**PP_4448 (Helicase HerA central domain-containing protein), Pseudomonas putida**

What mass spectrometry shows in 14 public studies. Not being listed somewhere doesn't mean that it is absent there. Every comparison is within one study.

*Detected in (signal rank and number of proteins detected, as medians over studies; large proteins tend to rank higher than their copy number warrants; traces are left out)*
- cultured cells	#250 of 2000 (14 studies, middle half 170 to 330)

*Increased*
- acetate vs glucose as carbon source, in Pseudomonas putida KT2440 wild-type strain cultures: 3.8-fold (n=3)
- glucose with acetate vs glucose alone, in Pseudomonas putida KT2440 wild-type strain cultures: 1.8-fold (n=3)
- CRISPRi of PP_0812, PP_0815 vs control strain, in Pseudomonas putida KT2440 isoprenol-producing CRISPRi strains: 3.6-fold (n=3)
- CRISPRi of PP_0812, PP_1769 vs control strain, in Pseudomonas putida KT2440 isoprenol-producing CRISPRi strains: 3-fold (n=3)
- CRISPRi of PP_0812, PP_4189 vs control strain, in Pseudomonas putida KT2440 isoprenol-producing CRISPRi strains: 3.8-fold (n=3)
- CRISPRi of PP_0813, PP_0814, PP_1769 vs control strain, in Pseudomonas putida KT2440 isoprenol-producing CRISPRi strains: 4.8-fold (n=3); this study has 2 more such comparisons
- CRISPRi PP_0368+PP_0528+PP_0812 vs control strain, in Pseudomonas putida KT2440 CRISPRi strains engineered for isoprenol production: 2.1-fold (n=3)
- CRISPRi PP_0368+PP_0751+PP_0813 vs control strain, in Pseudomonas putida KT2440 CRISPRi strains engineered for isoprenol production: 1.5-fold (n=3)
- CRISPRi PP_0368+PP_0751+PP_4189 vs control strain, in Pseudomonas putida KT2440 CRISPRi strains engineered for isoprenol production: 1.7-fold (n=3)
- CRISPRi PP_0368+PP_0812+PP_0813+PP_0815 vs control strain, in Pseudomonas putida KT2440 CRISPRi strains engineered for isoprenol production: 1.8-fold (n=3); this study has 9 more such comparisons

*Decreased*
- fleQ deletion vs parent strain, in engineered Pseudomonas putida KT2440 strain 2162 cells: 2.2-fold (n=4)
- gacA deletion vs parent strain, in engineered Pseudomonas putida KT2440 strain 2162 cells: 6.3-fold (n=4)
- L-malate added to D-alanine vs D-alanine alone, in engineered Pseudomonas putida KT2440 strain grown in M9 minimal medium: 1.6-fold (n=3)
- isoprenol vs no isoprenol, in Pseudomonas putida KT2440 strain HGL0500 cultured in M9 glucose medium: 1.8-fold (n=3)
- isoprenol vs no isoprenol, in Pseudomonas putida KT2440 strain HGL0638 cultured in M9 glucose medium: 2.4-fold (n=3)
- evolved strain LSM1 vs parental strain JE3692, both in glucose minimal medium, in cells of engineered Pseudomonas putida KT2440 strains: 2.8-fold (n=4)
- evolved strain LSM1 vs parental strain JE3692, both in high sugar mixture medium, in cells of engineered Pseudomonas putida KT2440 strains: 2.5-fold (n=4)
- 1 g/L isoprenol vs glucose, in Pseudomonas putida KT2440 wild-type cells carrying plasmid pTE518: 1.5-fold (n=2)
- 2 g/L isoprenol vs glucose, in Pseudomonas putida KT2440 wild-type cells carrying plasmid pTE518: 1.6-fold (n=2)
- acetate-evolved clone vs parental strain, both grown in 100 mM acetate, in genome-reduced Pseudomonas putida KT2440 SEM1.4 cells grown on acetate minimal medium: 120-fold (n=4)
- gacA E197K and fabB L77P double mutant vs parental strain, both grown in 100 mM acetate, in genome-reduced Pseudomonas putida KT2440 SEM1.4 cells grown on acetate minimal medium: 11-fold (n=4)